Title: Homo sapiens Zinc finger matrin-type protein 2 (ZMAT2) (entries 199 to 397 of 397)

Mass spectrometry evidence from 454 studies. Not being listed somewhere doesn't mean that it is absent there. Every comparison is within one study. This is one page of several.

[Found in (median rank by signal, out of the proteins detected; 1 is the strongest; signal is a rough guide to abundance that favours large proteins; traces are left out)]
- NCI-H929 cells — rank 4000 of 8500 (1 study)
- iPSC-derived neurons — rank 3200 of 5600 (4 studies, 1800 to 4500)
- osteosarcoma cells — rank 3700 of 7100 (1 study)
- bone marrow plasma cells — rank 3400 of 5900 (1 study)
- Calu-3 cells — rank 3800 of 7400 (2 studies, 3100 to 4500)
- neutrophils — rank 3100 of 5000 (1 study)
- iPSC-derived astrocytes (Homo sapiens with JC polyomavirus) — rank 3800 of 7600 (1 study)
- MDA-MB-468 cells — rank 3600 of 6700 (3 studies, 3000 to 4000)
- HEK293 Flp-In cells — rank 4100 of 8400 (1 study)
- pancreas — rank 3500 of 6200 (1 study)
- prostate cancer cells — rank 4100 of 8400 (2 studies, 3300 to 4900)
- SK-N-BE(2) cells — rank 3700 of 6800 (2 studies, 3500 to 3800)
- SK-MEL-28 cells — rank 4600 of 11000 (1 study)
- ML-2 cells — rank 3400 of 5800 (1 study)
- UT-7 cells — rank 3400 of 5900 (1 study)
- dermal fibroblasts — rank 3500 of 6300 (2 studies, 1900 to 5200)
- A549 cells (Homo sapiens with Simian adenovirus Y25 with Severe acute respiratory syndrome coronavirus 2) — rank 3600 of 6400 (1 study)
- A375 cells — rank 3700 of 6500 (6 studies, 1400 to 4500)
- NB4 cells — rank 3500 of 6000 (1 study)
- HK-2 cells (Homo sapiens with Severe acute respiratory syndrome coronavirus 2) — rank 3000 of 4300 (1 study)
- SKM-1 cells — rank 3500 of 6000 (1 study)
- HMC3 cells — rank 4100 of 8100 (2 studies)
- LNCaP AI cells — rank 3800 of 6700 (1 study)
- A549-ACE2 cells (Homo sapiens with Severe acute respiratory syndrome-related coronavirus) — rank 3500 of 5700 (1 study)
- Mono-Mac-6 cells — rank 3500 of 6000 (1 study)
- craniopharyngioma — rank 3300 of 5300 (1 study)
- blastocyst — rank 3500 of 5800 (1 study)
- NCI-H1568 cells — rank 3900 of 7200 (1 study)
- iPSC-derived dopaminergic neurons — rank 4300 of 8800 (1 study)
- luminal progenitor cells — rank 3500 of 5800 (1 study)
- RD cells — rank 4100 of 7700 (2 studies, 2200 to 5900)
- CaOV3 cells — rank 3300 of 5000 (1 study)
- EA.hy926 cells — rank 4100 of 7900 (2 studies, 4000 to 4300)
- iPSC-derived cardiomyocytes — rank 4300 of 8600 (2 studies, 4100 to 4500)
- HFFF2 cells — rank 3800 of 6700 (1 study)
- BE(2)-C cells — rank 4000 of 7400 (1 study)
- RPE-1 cells — rank 3200 of 4600 (1 study)
- MM6 cells — rank 3600 of 5900 (1 study)
- pancreatic tumor — rank 4200 of 8200 (2 studies, 3400 to 5100)
- HT-29 cells — rank 4500 of 9100 (3 studies, 2400 to 5000)
- LM2 cells — rank 4000 of 7400 (1 study)
- SK-N-BE(2)-C cells — rank 3200 of 4700 (1 study)
- IGROV1 cells — rank 3400 of 5200 (1 study)
- LNCaP cells — rank 3800 of 6300 (1 study)
- UM-UC-3 cells — rank 3400 of 5200 (1 study)
- iPSC-derived midbrain dopaminergic neurons — rank 3900 of 6800 (2 studies, 3700 to 4200)
- SD-1 cells — rank 3600 of 5700 (1 study)
- K029A cells — rank 3900 of 6600 (1 study)
- HUVEC — rank 4400 of 8500 (3 studies, 2800 to 5300)
- WM239A cells — rank 4100 of 7200 (1 study)
- SKOV3-IP1 cells — rank 3900 of 6300 (1 study)
- colon cancer cells — rank 3800 of 6100 (1 study)
- cerebral cortex — rank 3700 of 5600 (1 study)
- cerebral organoids — rank 3700 of 5700 (4 studies, 3200 to 4500)
- lung tumor — rank 4100 of 6800 (2 studies, 3700 to 4400)
- brain endothelial cells — rank 4500 of 8500 (1 study)
- GAMG cells — rank 4100 of 7000 (2 studies, 3200 to 5000)
- EGI-1 cells — rank 3800 of 5800 (1 study)
- colorectal cancer organoids — rank 4000 of 6400 (1 study)
- hTERT RPE-1 cells — rank 4400 of 7800 (2 studies, 3500 to 5200)
- Huh7 cells — rank 4300 of 7500 (8 studies, middle half 2800 to 4800)
- MOLM-13 cells — rank 4300 of 7600 (2 studies, 3300 to 5300)
- iPSC-derived cardiac cells — rank 4100 of 6800 (1 study)
- low-grade serous ovarian carcinoma cell lines — rank 3700 of 5500 (1 study)
- aortic endothelial cells — rank 4600 of 8600 (1 study)
- cancer-associated fibroblasts — rank 4000 of 6400 (1 study)
- kidney endothelial cells — rank 4600 of 8500 (1 study)
- giant cell tumor of bone cells — rank 4200 of 7000 (1 study)
- KG-1a cells — rank 3900 of 6000 (1 study)
- prefrontal cortex — rank 4700 of 8500 (1 study)
- SET-2 cells — rank 3900 of 5900 (1 study)
- GP2d cells — rank 4000 of 6200 (1 study)
- colon goblet cells — rank 4200 of 6800 (1 study)
- SW1990 cells — rank 4300 of 7000 (1 study)
- bone marrow mesenchymal stem cells — rank 4300 of 7100 (1 study)
- skin tumor — rank 4100 of 6500 (1 study)
- glioblastoma cells — rank 4800 of 8700 (2 studies, 2500 to 7100)
- iPSC-derived microglia — rank 4100 of 6500 (1 study)
- fibroblasts (Homo sapiens with Murine respirovirus) — rank 4400 of 7300 (1 study)
- retinal pigment epithelium — rank 4400 of 7100 (1 study)
- endothelial colony forming cells — rank 4700 of 8300 (1 study)
- choroid plexus organoids — rank 4100 of 6300 (1 study)
- KG-1 cells — rank 4000 of 6000 (1 study)
- lung endothelial cells — rank 4800 of 8500 (1 study)
- SNU-387 cells — rank 4100 of 6300 (2 studies, 3200 to 5100)
- HFFF2 cells (Homo sapiens with Human betaherpesvirus 5) — rank 4300 of 6800 (1 study)
- liver endothelial cells — rank 4800 of 8400 (1 study)
- A549-hACE2 cells — rank 4300 of 6700 (1 study)
- A549-hACE2 cells (Homo sapiens with Severe acute respiratory syndrome coronavirus 2) — rank 4300 of 6700 (1 study)
- NCI-H2030 cells — rank 4200 of 6200 (1 study)
- prostate cancer organoids — rank 4500 of 7100 (1 study)
- cardiac endothelial cells — rank 4900 of 8400 (1 study)
- THP-1 macrophages (Homo sapiens with Vaccinia virus) — rank 4600 of 7200 (1 study)
- IMR-90 cells — rank 4700 of 7500 (1 study)
- blood outgrowth endothelial cells — rank 5000 of 8300 (1 study)
- OVCAR-3 cells — rank 5100 of 8700 (2 studies, 4200 to 6000)
- LS1034 cells — rank 4900 of 7900 (1 study)
- ovarian tumor — rank 5000 of 8100 (2 studies, 4800 to 5200)
- 1321N1 cells — rank 5800 of 11000 (1 study)
- cultured cancer cells — rank 5100 of 8300 (1 study)
- synovial membrane — rank 4600 of 7000 (1 study)
- MelJuSo cells — rank 4600 of 6700 (1 study)
- LPS141 cells — rank 4600 of 6600 (1 study)
- osteoblasts — rank 4700 of 7100 (1 study)
- microglia — rank 4800 of 7200 (1 study)
- HaCaT cells — rank 5200 of 8400 (3 studies, 3100 to 5400)
- cholangiocytes — rank 5000 of 7500 (1 study)
- lymphoma cell lines — rank 5500 of 9100 (1 study)
- renal proximal tubular epithelial cells — rank 5000 of 7500 (1 study)
- renal proximal tubular epithelial cells (Homo sapiens with BK polyomavirus) — rank 5100 of 7500 (1 study)
- H441 cells — rank 5200 of 7700 (2 studies, 4900 to 5500)
- head and neck squamous cell carcinoma tumor — rank 5700 of 9200 (1 study)
- valve interstitial cells — rank 5200 of 7600 (1 study)
- induced neurons — rank 5200 of 7600 (3 studies, 3600 to 5800)
- medulloblastoma — rank 5300 of 7700 (2 studies, 5000 to 5700)
- medulloblastoma tumor — rank 5700 of 8300 (1 study)
- D283 Med cells — rank 6200 of 9600 (1 study)

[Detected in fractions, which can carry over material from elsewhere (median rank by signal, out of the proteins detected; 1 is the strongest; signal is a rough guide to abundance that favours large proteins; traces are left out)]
- IMR-90 cells, insoluble fraction — rank 620 of 7300 (1 study)
- stomach, ultrafiltrate below 10 kDa — rank 390 of 1700 (1 study)
- HEK293T cells, SEC61b-positive ER membrane vesicles — rank 420 of 1700 (1 study)
- HEK293 cells, nucleoplasm — rank 850 of 3400 (1 study)
- Huh7 cells, nucleus — rank 1000 of 4200 (1 study)
- HEK293 cells, Sarkosyl-soluble fraction — rank 960 of 3300 (1 study)
- HEK293T cells, microsomes — rank 1400 of 6400 (1 study)

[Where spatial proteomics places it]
- nucleus — U2OS cells, NCI-H1568 cells, NCI-H2009 cells, NCI-H727 cells, Flp-In 293 cells, HEK293 cells, SGBS preadipocytes, iNeurons

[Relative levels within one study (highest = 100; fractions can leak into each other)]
- haematopoietic and lymphoid cancer cell lines 100, upper aerodigestive tract cancer cell lines 65, pancreas cancer cell lines 60, large intestine cancer cell lines 60, down to thyroid cancer cells 26
- embryoid bodies 100, induced pluripotent stem cells 81, foreskin fibroblasts 43
- PLB-985 cells 100, SIG-M5 cells 88, EOL-1 cells 78, THP-1 cells 70, down to KG-1 cells 32
- PH5CH-LTm cells 100, PH5CM-LTb1 cells 90, SNU-182 cells 69, HepG2 cells 68, down to Huh-6 cells 26
- fractions of HEK293T cells: whole 100, microsomes 89, REEP5-positive ER membrane vesicles 34

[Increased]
- NS1 G184R vs NS1 G184 virus (dsRNA-binding mutant, F103/M106 background), in human A549 cells: 2.1× (n=6)
- HIV-1 and SARS-CoV-2 co-infection vs mock, in primary human brain astrocytes cultured from healthy cortical tissue: 1.6× (n=3)
- ARDS survivors (3-6 months after admission) vs healthy controls, in circulating blood neutrophils from adult humans: 2× (n=8)

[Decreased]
- PeS-9 (4 µM, 48 h) vs DMSO vehicle, in human 22Rv1 prostate cancer cells: 2× (n=3)
- SARS-CoV-2 infection (24 h) vs mock, in human A549-ACE2 cells: 1.7× (n=4)
- SARS-CoV-2 infection (24 h) vs uninfected, in human A549-ACE2 cells: 1.4× (n=2)
- EBV infection (4 days) vs uninfected, in primary B cells isolated from human peripheral blood and cultured: 1.4× (n=3)
- EBV infection (7 days) vs uninfected, in primary B cells isolated from human peripheral blood and cultured: 1.5× (n=3)
- EBV infection (14 days) vs uninfected, in primary B cells isolated from human peripheral blood and cultured: 1.6× (n=3)
- EBV infection (28 days) vs uninfected, in primary B cells isolated from human peripheral blood and cultured: 1.6× (n=3)
- 6 h after induction vs uninduced, both DMSO vehicle, in chromatin fraction of human BLaER1 cells: quantified only in 0 h DMSO (n=3)
- HSV-1 infection 36 h vs 0 h, in human gingival fibroblasts cultured in vitro: 2× (n=3)
- HSV-1 infection 48 h vs 0 h, in human gingival fibroblasts cultured in vitro: 2.2× (n=3)
- HSV-1 infection 72 h vs 0 h, in human gingival fibroblasts cultured in vitro: 2.6× (n=3)
- YRDC knockdown vs control knockdown, both in high threonine medium, in human GSC456 glioblastoma stem cells: 1.4× (n=4)
- high-irradiance blue light vs dark control, in human HaCaT keratinocytes: 3.6× (n=3)
- BI03058451 (1 µM, 24 h) vs DMSO, in human HEK293 cells: 1.3× (n=3)
- cycloheximide (100 µg/ml, 24 h) vs DMSO, in human HEK293 cells: 1.3× (n=3)
- CC-885 (1 µM, 24 h) vs DMSO, in human HEK293 cells: 1.3× (n=3)
- FBXO31 D334N vs wild-type FBXO31, both induced with Shield-1 for 12 h, in FBXO31-knockout human HEK293T cells carrying Shield-1-inducible DD-FLAG-FBXO31: 2.4× (n=3)
- replicative senescent vs proliferative, in total lysate of human IMR90 lung fibroblasts: 1.6× (n=4)
- day 1 vs day 0 of neuronal differentiation, in H9 human embryonic stem cells differentiating into induced neurons by NGN2 induction: 1.5× (n=2)
- day 2 vs day 0 of neuronal differentiation, in H9 human embryonic stem cells differentiating into induced neurons by NGN2 induction: 1.8× (n=2)
- day 8 vs day 0 of neuronal differentiation, in H9 human embryonic stem cells differentiating into induced neurons by NGN2 induction: 1.5× (n=2)
- day 10 vs day 0 of neuronal differentiation, in H9 human embryonic stem cells differentiating into induced neurons by NGN2 induction: 1.4× (n=2)
- day 7 of neuronal induction vs undifferentiated iPSCs, in human iPSC-derived cells carrying doxycycline-inducible NGN2, cultured feeder-free: 1.7× (n=3)
- day 14 of neuronal induction vs undifferentiated iPSCs, in human iPSC-derived cells carrying doxycycline-inducible NGN2, cultured feeder-free: 1.8× (n=3)
- day 60 vs day 5 of maturation, wild type, in human iPSC-derived cardiomyocytes: quantified only in WT day 5 (n=3)
- day 1 vs day 0 of doxycycline-induced NGN3 differentiation, in human NGN3-inducible iPSC-derived neurons (NGN3m line) differentiated in culture: 1.8× (n=3)
- day 21 of differentiation vs day 0 iPSCs, in human Ff-I01 iPSCs differentiated into hepatocyte-like cells in 2D culture: 1.5× (n=3)
- pitavastatin (24 h) vs DMSO, in LacZ-expressing cells, in chronically BRAF-inhibitor adapted human K029A melanoma cells: 1.4× (n=3)
- imatinib-resistant ImR vs parental K562, both drug-free, in human K562 chronic myeloid leukemia cells and their imatinib-resistant derivative ImR: 1.5× (n=4)
- LNCaP prostate cancer cells vs benign RWPE-1 cells, both in MEM, in human LNCaP prostate cancer cells vs human RWPE-1 benign prostate epithelial cells: 1.5× (n=3)
- palbociclib (7 days) vs DMSO, in serum-containing medium, in human MDA-MB-231 breast cancer cells: 2.1× (n=2)
- palbociclib (7 days) vs DMSO, serum-free medium for the last 24 h, in human MDA-MB-231 breast cancer cells: 1.7× (n=3)
- ONECUT2 induction with doxycycline vs uninduced, in human NCI-H510 small cell lung cancer cells with doxycycline-inducible ONECUT2: 1.7× (n=4)
- PRLX-93936 (500 nM, 10 h) vs DMSO, in human PANC-1 pancreatic cancer cells: 1.6× (n=3)
- day 59 duct-like organoids vs day 13 pancreatic progenitors, in pancreatic cells differentiated in vitro from human embryonic stem cell line HUES8: 1.4× (n=3)
- PC3 prostate cancer cells vs benign RWPE-1 cells, both in MEM, in human PC3 prostate cancer cells vs human RWPE-1 benign prostate epithelial cells: 2.1× (n=3)
- day 8 vs day 0 of neuronal induction, 2D culture, in human ReNcell neural stem cells differentiated into neurons: 1.5× (n=2)
- day 18 vs day 0 of neuronal induction, 2D culture, in human ReNcell neural stem cells differentiated into neurons: 1.8× (n=2)
- day 8 vs day 0 of neuronal induction, 3D culture, in human ReNcell neural stem cells differentiated into neurons: 1.7× (n=2)
- day 18 vs day 0 of neuronal induction, 3D culture, in human ReNcell neural stem cells differentiated into neurons: 2× (n=2)
- DON vs untreated, in human U937 promonocytic cells: 1.3× (n=3)
- DON plus prostratin vs untreated, in human U937 promonocytic cells: 1.4× (n=3)
- aging vs control, in human WI-38 fibroblast cells: 1.9×

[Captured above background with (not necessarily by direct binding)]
- CAR-BirA BioID vs control construct, in streptavidin pull-downs from human 16HBE bronchial epithelial cells: 14× (n=4)
- TurboID-UPF3B wild type vs TurboID control, in proximity-labelled proteins in human Flp-In T-REx 293 UPF3B knockout cells: 2.2× (n=3)
- full-length RNPS1-TurboID vs NLS-TurboID control, in streptavidin pull-downs of biotinylated proteins from human HEK293 Flp-In T-REx cells expressing FLAG-TurboID constructs: 2.6× (n=4)
- full-length RNPS1-UltraID vs NLS-UltraID control, in streptavidin pull-downs of biotinylated proteins from human HEK293 Flp-In T-REx cells expressing Myc-UltraID constructs: quantified only in RNPS1 full-length (n=4)
- VPS72 antibody IP vs GFP antibody IP, in native mononucleosome chromatin immunoprecipitates from human HEK293T cells: quantified only in VPS72 IP (n=2)
- IRF9-TurboID vs TurboID-GFP, both with IFN-α2 for 20 min, in streptavidin pull-downs of biotinylated proteins from human MRC-5/hTERT lung fibroblasts expressing TurboID fusions: 5.1× (n=3)
- C/EBPα p30-BirA vs BirA alone, in neutravidin pull-downs of biotinylated proteins from human NB4 cells expressing BirA ligase: 6.7× (n=4)
- HA-RPB3 pull-down vs untagged control pull-down, in anti-HA pull-downs of the chromatin fraction from human U2OS SPT6-AID cells: 3× (n=3)
- TurboID-TAp53γ pull-down vs TurboID alone, in streptavidin pull-downs from human U2OS Flp-In T-REx cells expressing TurboID fusions, induced with tetracycline for 24 h: 2× (n=3)
- TurboID-Δ133p53α pull-down vs TurboID alone, in streptavidin pull-downs from human U2OS Flp-In T-REx cells expressing TurboID fusions, induced with tetracycline for 24 h: 2.7× (n=3)
- TurboID-Δ133p53β pull-down vs TurboID alone, in streptavidin pull-downs from human U2OS Flp-In T-REx cells expressing TurboID fusions, induced with tetracycline for 24 h: 2.4× (n=3)

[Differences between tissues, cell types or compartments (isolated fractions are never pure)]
- nucleus vs cytosol, resting cells, in Homo sapiens CD4+ T cells: 1.8× higher (n=3)
- fibroblasts vs iPSCs, in Homo sapiens: 1.9× lower (n=3)
- foreskin fibroblasts vs H9 embryonic stem cells, in Homo sapiens: 1.6× lower (n=3)
- foreskin fibroblasts vs HS980 embryonic stem cells, in Homo sapiens: 1.4× lower (n=3)
- nuclear fraction vs cytoplasmic fraction, in Homo sapiens HEK293F cells: quantified only in nucleus input (n=4)
- microsomes vs cell lysate, in human HEK293T cells expressing cleavable epitope-tagged SEC61b: 1.4× higher (n=3)
- HT-29 cells vs iPSCs, in Homo sapiens: 1.3× higher (n=3)
- nucleus vs whole cell input, in human neural stem cells: 1.7× higher (n=4)
- nucleus vs cytosol, in human neural stem cells: 2× higher (n=4)

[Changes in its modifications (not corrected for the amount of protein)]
- K123 acetylation (Q96NC0): MS-275 (3 µM, 24 h) vs untreated, in human HAP1 cells: 1.4× lower (n=3)
- K123 acetylation (Q96NC0): HDAC2 knockout with catalytically inactive HDAC2 vs wild type, in human HAP1 cells: 1.8× lower (n=3)
- K8 ubiquitination (GlyGly-Lys) (Q96NC0): SARS-CoV-2 infection (24 h) vs mock, in human A549-ACE2 cells: 2.1× lower (n=4)